GTP cyclohydrolase 1 type 2 homolog (SAUSA300_1519) in Staphylococcus aureus

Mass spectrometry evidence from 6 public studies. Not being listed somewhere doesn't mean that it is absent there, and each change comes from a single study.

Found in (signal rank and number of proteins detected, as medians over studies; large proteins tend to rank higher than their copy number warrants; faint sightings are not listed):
- cultured cells; rank 750 of 1500 (5 studies, 680 to 1200)

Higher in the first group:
- Staphylococcus aureus USA300 Lac (JE2) cells; 6 µM L15 (5 h) vs DMSO: 1.6× (n=4)
- Staphylococcus aureus JE2 (MRSA) cultures grown on agar; growth on bovine serum vs growth on BHI: 1.5× (n=5)

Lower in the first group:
- Staphylococcus aureus JE2 (MRSA) cultures grown on agar; growth in milk vs growth on bovine serum: 2× (n=5)

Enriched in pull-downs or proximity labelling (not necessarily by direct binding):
- Staphylococcus aureus USA300 Lac (JE2) cells, UV-irradiated, biotin-clicked and streptavidin-enriched; 3 µM L15 probe vs DMSO: 19× (n=4)
- Staphylococcus aureus USA300 Lac (JE2) cells, UV-irradiated, biotin-clicked and streptavidin-enriched; 6 µM L15 probe vs DMSO: 31× (n=4)